V5-Pdr3 co-purifying proteins from yeast with versus without mitochondrial import stress

V5-tagged Pdr3 was immunoprecipitated from yeast overexpressing PSD1 for 4 hours, which impairs mitochondrial protein import, and from empty-vector cells. Mge1 is normally known as a co-chaperone working inside mitochondria, but the study proposes that under such stress its unimported precursor enters the nucleus and binds Pdr3 to switch on mitoCPR genes.

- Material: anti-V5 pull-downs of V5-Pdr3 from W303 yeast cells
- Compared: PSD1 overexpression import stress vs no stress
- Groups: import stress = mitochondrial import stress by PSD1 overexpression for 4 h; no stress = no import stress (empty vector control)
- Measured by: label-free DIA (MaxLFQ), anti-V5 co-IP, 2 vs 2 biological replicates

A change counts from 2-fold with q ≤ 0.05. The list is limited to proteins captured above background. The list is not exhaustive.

Of 963 proteins compared, 7 were higher and none lower in “import stress” than in “no stress”.

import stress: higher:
- MGE1, GrpE protein homolog, mitochondrial [P38523]: 73-fold, 2/2 agree, q=7e-05
- PEX30, Peroxisomal membrane protein PEX30 [Q06169]: 3.9-fold, 2/2 agree, q=0.02
- ACO1, Aconitate hydratase, mitochondrial [P19414]: 3.5-fold, 2/2 agree, q=0.01
- SNQ2, Protein SNQ2 [P32568]: 3.5-fold, 2/2 agree, q=0.02
- SDS22, Protein phosphatase 1 regulatory subunit SDS22 [P36047]: 3.3-fold, 2/2 agree, q=0.03
- PDR5, Pleiotropic ABC efflux transporter of multiple drugs [P33302]: 3.2-fold, 2/2 agree, q=0.01
- CBP4, Assembly factor CBP4 [P37267]: 2.6-fold, 2/2 agree, q=0.03

Mge1 rises sharply in Pdr3 pull-downs under stress. The ABC transporters PDR5 and SNQ2 are Pdr3 target genes whose expression rises with stress, so their gain may reflect higher abundance rather than binding.